Sus scrofa MGAT2, Alpha-1,6-mannosyl-glycoprotein 2-beta-N-acetylglucosaminyltransferase

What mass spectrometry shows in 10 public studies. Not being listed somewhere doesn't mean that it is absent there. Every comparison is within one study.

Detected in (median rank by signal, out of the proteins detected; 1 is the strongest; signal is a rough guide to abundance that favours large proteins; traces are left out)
blood plasma: #460 of 1000 (1 study)
anterior pituitary cells: #1700 of 6400 (1 study)
liver: #2000 of 5600 (1 study)
duodenum: #1600 of 3500 (1 study)
jejunum: #1600 of 3500 (1 study)
granulosa cells: #2100 of 3100 (1 study)
pancreas: #3000 of 6500 (2 studies, 2400 to 3600)
distal colon: #2200 of 3200 (1 study)
pancreatic ductal organoids: #3600 of 8300 (1 study)
lung: #3700 of 6100 (1 study)

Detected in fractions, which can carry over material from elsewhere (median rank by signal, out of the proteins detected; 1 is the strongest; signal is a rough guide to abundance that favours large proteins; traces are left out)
gastric parietal cells, stimulation-associated vesicles: #180 of 2400 (1 study)